**Vars Valyl-tRNA synthetase in Mus musculus [Q790I0]**

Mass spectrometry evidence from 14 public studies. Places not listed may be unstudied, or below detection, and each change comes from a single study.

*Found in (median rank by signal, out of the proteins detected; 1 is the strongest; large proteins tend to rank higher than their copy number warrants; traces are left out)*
  NSC-34 cells [no. 47 of 6300 (1 study)]
  MH22a cells [no. 95 of 6300 (1 study)]
  ML-1 cells [no. 130 of 7000 (1 study)]
  B cells [no. 150 of 7500 (1 study)]
  anterior presomitic mesoderm [no. 200 of 7500 (1 study)]
  somites [no. 200 of 7500 (1 study)]
  posterior presomitic mesoderm [no. 210 of 7400 (1 study)]
  N9 microglia [no. 190 of 6300 (1 study)]
  AML12 cells [no. 230 of 4100 (1 study)]
  cortical astrocytes [no. 320 of 6500 (1 study)]
  thalamus [no. 690 of 8800 (1 study)]
  muscle [no. 810 of 3500 (1 study)]
  kidney (Mus musculus with Mouse kidney parvovirus) [no. 700 of 2100 (1 study)]
  Hepa 1-6 cells [no. 1600 of 4500 (1 study)]
  striatum [no. 2900 of 7800 (1 study)]

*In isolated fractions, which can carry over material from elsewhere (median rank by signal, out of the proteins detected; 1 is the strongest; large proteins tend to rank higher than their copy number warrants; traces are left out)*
  liver, extracellular matrix [no. 630 of 2800 (1 study)]

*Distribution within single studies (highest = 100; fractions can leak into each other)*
  liver 100, brain 58, kidney 48

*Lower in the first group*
  subcellular fractions of mouse Ba/F3 cells expressing FLT3-ITD in the juxtamembrane domain; midostaurin (100 nM, 24 h) vs untreated: 1.7× (n=3)

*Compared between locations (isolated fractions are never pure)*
  Mus musculus; liver vs brain: 1.7× higher (n=2)